# FASN (Fatty acid synthase), Chlorocebus sabaeus

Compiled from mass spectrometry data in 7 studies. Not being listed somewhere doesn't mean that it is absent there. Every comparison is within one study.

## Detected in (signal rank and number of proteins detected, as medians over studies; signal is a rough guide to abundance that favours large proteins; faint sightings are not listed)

- Vero E6 cells (Chlorocebus sabaeus with Severe acute respiratory syndrome coronavirus 2); rank 48 of 2900 (6 studies, 21 to 310)
- Vero E6 cells; rank 120 of 5100 (2 studies, 50 to 200)
- COS-7 cells; rank 220 of 7900 (1 study)